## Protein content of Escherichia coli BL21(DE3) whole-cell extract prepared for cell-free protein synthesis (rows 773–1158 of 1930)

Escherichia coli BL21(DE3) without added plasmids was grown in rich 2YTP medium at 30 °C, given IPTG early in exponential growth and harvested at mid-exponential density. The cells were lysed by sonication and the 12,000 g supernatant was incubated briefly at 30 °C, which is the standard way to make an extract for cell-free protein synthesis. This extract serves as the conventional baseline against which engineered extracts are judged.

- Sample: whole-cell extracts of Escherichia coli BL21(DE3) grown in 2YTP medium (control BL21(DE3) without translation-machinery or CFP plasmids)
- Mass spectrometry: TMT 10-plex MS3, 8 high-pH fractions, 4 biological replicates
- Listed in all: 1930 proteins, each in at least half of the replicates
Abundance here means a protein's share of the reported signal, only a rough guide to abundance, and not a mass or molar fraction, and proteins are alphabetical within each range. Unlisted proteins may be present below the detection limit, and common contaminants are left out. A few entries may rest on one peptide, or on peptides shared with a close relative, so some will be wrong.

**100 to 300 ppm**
- atpC – ATP synthase epsilon chain
- deoA – Thymidine phosphorylase
- dnaA – Chromosomal replication initiator protein DnaA
- ECBD_0125 – Uncharacterized protein
- ECBD_0399 – Uncharacterized protein
- ECBD_0552 – BolA family protein
- ECBD_0697 – Uncharacterized protein
- ECBD_0931 – L-serine dehydratase 1
- ECBD_0945 – (P)ppGpp synthetase I, SpoT/RelA
- ECBD_1035 – Efflux pump membrane protein
- ECBD_1193 – Arsenate reductase
- ECBD_1255 – Short-chain dehydrogenase/reductase SDR
- ECBD_1260 – Cysteine synthase
- ECBD_1862 – MltA-interacting MipA family protein
- ECBD_1941 – Phospho-2-dehydro-3-deoxyheptonate aldolase
- ECBD_1978 – Putative mono-oxygenase ydhR
- ECBD_2008 – Glutathione S-transferase domain protein
- ECBD_2131 – HipA N-terminal domain protein
- ECBD_2294 – Transcriptional regulator, TyrR
- ECBD_2309 – Phage shock operon rhodanese PspE
- ECBD_2524 – Flagellar hook protein FlgE
- ECBD_2590 – NAD(P)H dehydrogenase (quinone)
- ECBD_2629 – CoA-binding domain protein
- ECBD_2796 – Molybdopterin molybdenumtransferase
- ECBD_3130 – S4 RNA-binding domain-containing protein
- ECBD_3151 – Transcriptional regulator, IclR family
- ECBD_3247 – Riboflavin biosynthesis protein RibD
- ECBD_3320 – Cytosine deaminase
- ECBD_3537 – Transcriptional regulator, LacI family
- ECBD_3676 – Carbon starvation protein CstA
- ECBD_3887 – Uncharacterized protein
- ECBD_4076 – Phosphoenolpyruvate-protein phosphotransferase
- ECBD_4161 – Coproporphyrinogen-III oxidase
- era
- folD – Bifunctional protein FolD
- glgC – Glucose-1-phosphate adenylyltransferase
- gpmB – Probable phosphoglycerate mutase GpmB
- gpt – Xanthine phosphoribosyltransferase
- hchA – Protein/nucleic acid deglycase HchA
- hisB – Histidine biosynthesis bifunctional protein HisB
- hisG – ATP phosphoribosyltransferase
- lexA – LexA repressor
- lpxD – UDP-3-O-(3-hydroxymyristoyl)glucosamine N-acyltransferase
- mdoH – Glucans biosynthesis glucosyltransferase H
- mutS – DNA mismatch repair protein MutS
- nuoH – NADH-quinone oxidoreductase subunit H
- pdxH – Pyridoxine/pyridoxamine 5'-phosphate oxidase
- pncB – Nicotinate phosphoribosyltransferase
- psd – Phosphatidylserine decarboxylase proenzyme
- purR – HTH-type transcriptional repressor PurR
- queF – NADPH-dependent 7-cyano-7-deazaguanine reductase
- rapZ – RNase adapter protein RapZ
- rlmB – 23S rRNA (guanosine-2'-O-)-methyltransferase RlmB
- rlmE – Ribosomal RNA large subunit methyltransferase E
- rlpA – Endolytic peptidoglycan transglycosylase RlpA
- rsmB – Ribosomal RNA small subunit methyltransferase B
- truA – tRNA pseudouridine synthase A

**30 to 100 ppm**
- aas – Bifunctional protein Aas
- anmK – Anhydro-N-acetylmuramic acid kinase
- apaH – Bis(5'-nucleosyl)-tetraphosphatase, symmetrical
- argA – Amino-acid acetyltransferase
- argR – Arginine repressor
- arnT – Undecaprenyl phosphate-alpha-4-amino-4-deoxy-L-arabinose arabinosyl transferase
- aroE – Shikimate dehydrogenase (NADP(+))
- asnA – Aspartate--ammonia ligase
- atpB – ATP synthase subunit a
- atpE – ATP synthase subunit c
- azoR – FMN-dependent NADH-azoreductase
- betA – Oxygen-dependent choline dehydrogenase
- birA – Bifunctional ligase/repressor BirA
- btuE – Thioredoxin/glutathione peroxidase BtuE
- cdd – Cytidine deaminase
- cmk – Cytidylate kinase
- cmoA – Carboxy-S-adenosyl-L-methionine synthase
- coaA – Pantothenate kinase
- cutC – Copper homeostasis protein CutC
- cyaY – Iron-sulfur cluster assembly protein CyaY
- cysG – Siroheme synthase
- cysQ – 3'(2'),5'-bisphosphate nucleotidase CysQ
- dapE – Succinyl-diaminopimelate desuccinylase
- dcd – dCTP deaminase
- dctA – C4-dicarboxylate transport protein
- dedD – Cell division protein DedD
- dnaX – DNA polymerase III subunit gamma/tau
- dsbD – Thiol:disulfide interchange protein DsbD
- dtd – D-aminoacyl-tRNA deacylase
- dusA – tRNA-dihydrouridine(20/20a) synthase
- dut – Deoxyuridine 5'-triphosphate nucleotidohydrolase
- dxr – 1-deoxy-D-xylulose 5-phosphate reductoisomerase
- ECBD_0044 – Lipoprotein
- ECBD_0075 – (P)ppGpp synthetase I, SpoT/RelA
- ECBD_0095 – Glycosyl transferase group 1
- ECBD_0106 – Lipopolysaccharide heptosyltransferase II
- ECBD_0118 – Acetyltransferase
- ECBD_0129 – PTS system, mannitol-specific IIC subunit
- ECBD_0162 – Aminotransferase class I and II
- ECBD_0186 – Molybdopterin guanine dinucleotide-containing S/N-oxide reductase
- ECBD_0246 – Universal stress protein
- ECBD_0272 – Heavy metal translocating P-type ATPase
- ECBD_0279 – Cell division protein FtsX
- ECBD_0306 – Gluconokinase
- ECBD_0314 – Alpha-1,4 glucan phosphorylase
- ECBD_0350 – NUDIX hydrolase
- ECBD_0351 – Penicillin-binding protein, 1A family
- ECBD_0415 – Bacterioferritin
- ECBD_0462 – TrkA-N domain protein
- ECBD_0499 – dTTP/UTP pyrophosphatase
- ECBD_0500 – Ribonuclease, Rne/Rng family
- ECBD_0538 – PTS IIA-like nitrogen-regulatory protein PtsN
- ECBD_0540 – RNA polymerase sigma-54 factor
- ECBD_0545 – Arabinose 5-phosphate isomerase
- ECBD_0547 – ABC transporter related
- ECBD_0555 – Trans-hexaprenyltranstransferase
- ECBD_0560 – D-alanyl-D-alanine carboxypeptidase/D-alanyl-D-alanine-endopeptidase
- ECBD_0584 – GCN5-related N-acetyltransferase
- ECBD_0642 – Uncharacterized protein
- ECBD_0646 – Regulatory protein GntR HTH
- ECBD_0671 – Transcriptional regulator, PadR-like family
- ECBD_0705 – ADP-ribose diphosphatase
- ECBD_0722 – 1-acyl-sn-glycerol-3-phosphate acyltransferase
- ECBD_0732 – Cystathionine beta-lyase
- ECBD_0733 – TonB-system energizer ExbB
- ECBD_0741 – Hydrogenase (NiFe) small subunit HydA
- ECBD_0742 – 4Fe-4S ferredoxin iron-sulfur binding domain protein
- ECBD_0749 – Glutathione S-transferase domain protein
- ECBD_0750 – Glutathionylspermidine amidase
- ECBD_0780 – Uncharacterized protein
- ECBD_0786 – dITP/XTP pyrophosphatase
- ECBD_0789 – Pyridoxal phosphate homeostasis protein
- ECBD_0797 – Sugar transporter
- ECBD_0802 – Peptidase M48 Ste24p
- ECBD_0814 – MscS Mechanosensitive ion channel
- ECBD_0831 – Ubiquinone biosynthesis hydroxylase, UbiH/UbiF/VisC/COQ6 family
- ECBD_0887 – Transcriptional regulator, LacI family
- ECBD_0890 – Aldo/keto reductase
- ECBD_0896 – PTSINtr with GAF domain, PtsP
- ECBD_0904 – Peptidase M16 domain protein
- ECBD_0908 – N-acetylmuramoyl-L-alanine amidase
- ECBD_0909 – Membrane-bound lytic murein transglycosylase A
- ECBD_0964 – 6-carboxy-5,6,7,8-tetrahydropterin synthase
- ECBD_1017 – Arabinose 5-phosphate isomerase
- ECBD_1022 – PTS system, glucitol/sorbitol-specific, IIBC subunit
- ECBD_1025 – CinA domain protein
- ECBD_1047 – Uncharacterized protein
- ECBD_1054 – Peptidoglycan-binding LysM
- ECBD_1057 – 4-aminobutyrate aminotransferase
- ECBD_1069 – UPF0125 protein ECBD_1069
- ECBD_1110 – Sigma E regulatory protein, MucB/RseB
- ECBD_1135 – Tetratricopeptide TPR_2 repeat protein
- ECBD_1166 – Alpha-2-macroglobulin
- ECBD_1186 – Ppx/GppA phosphatase
- ECBD_1219 – Arsenate reductase and related
- ECBD_1280 – Nucleoside permease
- ECBD_1293 – Aminotransferase class I and II
- ECBD_1353 – ABC transporter related
- ECBD_1366 – HAD-superfamily hydrolase, subfamily IA, variant 3
- ECBD_1381 – NADH-quinone oxidoreductase subunit J
- ECBD_1392 – Uncharacterized protein
- ECBD_1410 – CinA-like protein
- ECBD_1484 – Cobalamin synthesis protein P47K
- ECBD_1490 – Phosphofructokinase
- ECBD_1507 – Transcriptional regulator, LacI family
- ECBD_1509 – ABC transporter related
- ECBD_1535 – Uncharacterized protein
- ECBD_1554 – Phosphomethylpyrimidine kinase
- ECBD_1558 – ADP-ribosylation/Crystallin J1
- ECBD_1572 – Peptidase U32
- ECBD_1574 – Two component transcriptional regulator, winged helix family
- ECBD_1591 – AsmA family protein
- ECBD_1615 – dTDP-4-dehydrorhamnose reductase
- ECBD_1624 – Glycosyl transferase group 1
- ECBD_1628 – Mannose-1-phosphate guanylyltransferase/mannose-6-phosphate isomerase
- ECBD_1629 – Phosphomannomutase
- ECBD_1641 – NAD-dependent epimerase/dehydratase
- ECBD_1646 – Exodeoxyribonuclease I
- ECBD_1771 – Isochorismatase hydrolase
- ECBD_1781 – Periplasmic solute binding protein
- ECBD_1801 – Uncharacterized protein
- ECBD_1806 – Mammalian cell entry related domain protein
- ECBD_1819 – rRNA (Guanine-N(1)-)-methyltransferase
- ECBD_1830 – Para-aminobenzoate synthase, subunit I
- ECBD_1833 – Uncharacterized protein
- ECBD_1835 – Peptidase_M22 domain-containing protein
- ECBD_1906 – SmpA/OmlA domain protein
- ECBD_1913 – Catalase
- ECBD_1979 – Pertactin domain-containing protein
- ECBD_1996 – Aldo/keto reductase
- ECBD_2038 – Two component transcriptional regulator, winged helix family
- ECBD_2062 – Diamine N-acetyltransferase
- ECBD_2117 – Aldehyde Dehydrogenase
- ECBD_2141 – Sulfatase
- ECBD_2157 – Peroxiredoxin
- ECBD_2159 – 30S ribosomal subunit S22
- ECBD_2209 – Uncharacterized lipoprotein YdcL
- ECBD_2214 – Uncharacterized protein
- ECBD_2279 – Amidohydrolase
- ECBD_2284 – UspA domain protein
- ECBD_2287 – Extracellular solute-binding protein family 5
- ECBD_2335 – Transcriptional regulator, DeoR family
- ECBD_2337 – Translation initiation factor SUI1
- ECBD_2351 – Short-chain dehydrogenase/reductase SDR
- ECBD_2352 – Corrinoid adenosyltransferase
- ECBD_2369 – Thioesterase superfamily protein
- ECBD_2371 – YCII-related
- ECBD_2422 – Dihydroxyacetone kinase, DhaK subunit
- ECBD_2424 – Dihydroxyacetone kinase, phosphotransfer subunit
- ECBD_2442 – 5-carboxymethyl-2-hydroxymuconate Delta-isomerase
- ECBD_2471 – Cupin 4 family protein
- ECBD_2498 – Histidine triad (HIT) protein
- ECBD_2537 – Uncharacterized protein
- ECBD_2564 – Cytoplasmic chaperone TorD family protein
- ECBD_2640 – Endopeptidase La
- ECBD_2644 – Mammalian cell entry related domain protein
- ECBD_2668 – Beta-lactamase domain protein
- ECBD_2670 – ErfK/YbiS/YcfS/YnhG family protein
- ECBD_2690 – YcaO domain-containing protein
- ECBD_2705 – Cell divisionFtsK/SpoIIIE
- ECBD_2708 – ABC transporter, CydDC cysteine exporter (CydDC-E) family, permease/ATP-binding protein CydD
- ECBD_2709 – ABC transporter, CydDC cysteine exporter (CydDC-E) family, permease/ATP-binding protein CydC
- ECBD_2729 – Putative lipoprotein
- ECBD_2730 – Arginine transporter ATP-binding subunit
- ECBD_2773 – CI repressor
- ECBD_2785 – Glutathione S-transferase domain protein
- ECBD_2801 – Cof-like hydrolase
- ECBD_2822 – Malate/L-lactate dehydrogenase
- ECBD_2841 – Molybdenum cofactor biosynthesis protein B
- ECBD_2889 – Transcriptional regulator, XRE family
- ECBD_2938 – Succinate dehydrogenase hydrophobic membrane anchor subunit
- ECBD_2949 – Urea amidolyase related protein
- ECBD_2975 – Alpha/beta hydrolase fold protein
- ECBD_2986 – ROK family protein
- ECBD_3027 – Cold-shock DNA-binding domain protein
- ECBD_3041 – Enterobacter ribonuclease
- ECBD_3048 – Thiol:disulfide interchange protein
- ECBD_3163 – Short-chain dehydrogenase/reductase SDR
- ECBD_3164 – Thioredoxin domain protein
- ECBD_3191 – MscS Mechanosensitive ion channel
- ECBD_3237 – DJ-1 family protein
- ECBD_3240 – Polyprenyl synthetase
- ECBD_3303 – Uncharacterized protein
- ECBD_3314 – Oligosaccharide/H+ symporter, major facilitator superfamily (MFS)
- ECBD_3332 – Alcohol dehydrogenase zinc-binding domain protein
- ECBD_3370 – Uncharacterized protein
- ECBD_3399 – Glutamine amidotransferase class-II
- ECBD_3417 – Aldo/keto reductase
- ECBD_3426 – Copper resistance lipoprotein NlpE
- ECBD_3435 – DNA polymerase III subunit alpha
- ECBD_3443 – Zinc metalloprotease
- ECBD_3510 – Nicotinate-nucleotide pyrophosphorylase
- ECBD_3567 – Dihydrofolate reductase
- ECBD_3588 – Peptidyl-prolyl cis-trans isomerase
- ECBD_3591 – Riboflavin biosynthesis protein
- ECBD_3609 – Molybdenum cofactor synthesis domain protein
- ECBD_3623 – Protein CreA
- ECBD_3626 – Inosine/xanthosine triphosphatase
- ECBD_3628 – Lytic transglycosylase catalytic
- ECBD_3630 – Transcriptional regulator, XRE family
- ECBD_3703 – Isoaspartyl dipeptidase
- ECBD_3712 – Mannitol dehydrogenase domain protein
- ECBD_3774 – Permease YjgP/YjgQ family protein
- ECBD_3775 – Permease YjgP/YjgQ family protein
- ECBD_3808 – AIG2 family protein
- ECBD_3812 – Uncharacterized protein
- ECBD_3814 – Uncharacterized protein YtfJ
- ECBD_3821 – Amino acid permease-associated region
- ECBD_3891 – FxsA cytoplasmic membrane protein
- ECBD_3893 – Anaerobic C4-dicarboxylate transporter
- ECBD_3919 – Histidine kinase
- ECBD_3942 – Periplasmic binding protein/LacI transcriptional regulator
- ECBD_3980 – Alanine racemase
- ECBD_4013 – Aspartokinase
- ECBD_4015 – Pseudouridine synthase
- ECBD_4033 – Uncharacterized protein
- ECBD_4063 – Transcriptional regulator, LysR family
- ECBD_4084 – O-succinylhomoserine (Thiol)-lyase
- ECBD_4099 – Fructose-1,6-bisphosphatase
- ECBD_4100 – Oxidoreductase FAD/NAD(P)-binding domain protein
- ECBD_4113 – MOSC domain containing protein
- ECBD_4172 – Uncharacterized protein
- ECBD_4228 – DNA helicase
- ECBD_4229 – HAD-superfamily hydrolase, subfamily IA, variant 1
- ECBD_4251 – dTDP-glucose 4,6-dehydratase
- ECBD_4271 – Acetolactate synthase
- ECBD_4308 – Phosphate-specific transport system accessory protein PhoU
- epd – D-erythrose-4-phosphate dehydrogenase
- fadA – 3-ketoacyl-CoA thiolase
- fadB – Fatty acid oxidation complex subunit alpha
- fis – DNA-binding protein Fis
- flgH – Flagellar L-ring protein
- frsA – Esterase FrsA
- ftsA – Cell division protein FtsA
- ftsE – Cell division ATP-binding protein FtsE
- ftsI – Peptidoglycan D,D-transpeptidase FtsI
- ftsP – Cell division protein FtsP
- ftsQ – Cell division protein FtsQ
- gcvH – Glycine cleavage system H protein
- glcB – Malate synthase G
- glnE – Bifunctional glutamine synthetase adenylyltransferase/adenylyl-removing enzyme
- grcA – Autonomous glycyl radical cofactor
- hflD – High frequency lysogenization protein HflD
- hisA – 1-(5-phosphoribosyl)-5-[(5-phosphoribosylamino)methylideneamino] imidazole-4-carboxamide isomerase
- hisD – Histidinol dehydrogenase
- hisF – Imidazole glycerol phosphate synthase subunit HisF
- hisI – Histidine biosynthesis bifunctional protein HisIE
- hmp – Flavohemoprotein
- ispD – 2-C-methyl-D-erythritol 4-phosphate cytidylyltransferase
- kdsC – 3-deoxy-D-manno-octulosonate 8-phosphate phosphatase KdsC
- lgt – Phosphatidylglycerol--prolipoprotein diacylglyceryl transferase
- lnt – Apolipoprotein N-acyltransferase
- lolD – Lipoprotein-releasing system ATP-binding protein LolD
- lplA – Lipoate-protein ligase A
- lpoB – Penicillin-binding protein activator LpoB
- lptA – Lipopolysaccharide export system protein LptA
- lpxC – UDP-3-O-acyl-N-acetylglucosamine deacetylase
- lpxL – Lipid A biosynthesis lauroyltransferase
- lpxT – Lipid A 1-diphosphate synthase
- lsrF – 3-hydroxy-5-phosphonooxypentane-2,4-dione thiolase
- mnmE – tRNA modification GTPase MnmE
- mraY – Phospho-N-acetylmuramoyl-pentapeptide-transferase
- mug – G/U mismatch-specific DNA glycosylase
- mukE – Chromosome partition protein MukE
- murB – UDP-N-acetylenolpyruvoylglucosamine reductase
- nagB – Glucosamine-6-phosphate deaminase
- nfo – Probable endonuclease 4
- nrdR – Transcriptional repressor NrdR
- nsrR – HTH-type transcriptional repressor NsrR
- nuoA – NADH-quinone oxidoreductase subunit A
- pdxK – Pyridoxine/pyridoxal/pyridoxamine kinase
- pepE – Peptidase E
- plsB – Glycerol-3-phosphate acyltransferase
- potA – Spermidine/putrescine import ATP-binding protein PotA
- ppk – Polyphosphate kinase
- ppsR – Phosphoenolpyruvate synthase regulatory protein
- purD – Phosphoribosylamine--glycine ligase
- purM – Phosphoribosylformylglycinamidine cyclo-ligase
- pyrC – Dihydroorotase
- pyrD – Dihydroorotate dehydrogenase (quinone)
- pyrI – Aspartate carbamoyltransferase regulatory chain
- queA – S-adenosylmethionine:tRNA ribosyltransferase-isomerase
- radA – DNA repair protein RadA
- rdgC – Recombination-associated protein RdgC
- rihC – Non-specific ribonucleoside hydrolase RihC
- rimP – Ribosome maturation factor RimP
- rlmH – Ribosomal RNA large subunit methyltransferase H
- rlmM – Ribosomal RNA large subunit methyltransferase M
- rnk – Regulator of nucleoside diphosphate kinase
- rnpA – Ribonuclease P protein component
- rnt – Ribonuclease T
- rraA – Regulator of ribonuclease activity A
- rsgA – Small ribosomal subunit biogenesis GTPase RsgA
- rsmF – Ribosomal RNA small subunit methyltransferase F
- rsmH – Ribosomal RNA small subunit methyltransferase H
- rsxC – Ion-translocating oxidoreductase complex subunit C
- ruvB – Holliday junction ATP-dependent DNA helicase RuvB
- secE – Protein translocase subunit SecE
- smpB – SsrA-binding protein
- speD – S-adenosylmethionine decarboxylase proenzyme
- speE – Polyamine aminopropyltransferase
- tatE – Probable Sec-independent protein translocase protein TatE
- thrB – Homoserine kinase
- tmk – Thymidylate kinase
- tolR – Tol-Pal system protein TolR
- trmB – tRNA (guanine-N(7)-)-methyltransferase
- trmD – tRNA (guanine-N(1)-)-methyltransferase
- trpA – Tryptophan synthase alpha chain
- trpB – Tryptophan synthase beta chain
- tsaC – Threonylcarbamoyl-AMP synthase
- ubiB – Probable protein kinase UbiB
- ubiC – Chorismate pyruvate-lyase
- uvrB – UvrABC system protein B
- uxaC – Uronate isomerase
- wecB – UDP-N-acetylglucosamine 2-epimerase
- xseA – Exodeoxyribonuclease 7 large subunit
- yaaA – UPF0246 protein YaaA
- ybhG – UPF0194 membrane protein YbhG
- yceA – UPF0176 protein YceA
- yceH – UPF0502 protein YceH
- ycgL – Protein YcgL
- yfbR – 5'-deoxynucleotidase YfbR
- ygiB – UPF0441 protein YgiB
- yihI – Der GTPase-activating protein YihI
- ynfB – UPF0482 protein YnfB
- yqfB – UPF0267 protein YqfB
- yqgE – UPF0301 protein YqgE
- zapD – Cell division protein ZapD
- zapE – Cell division protein ZapE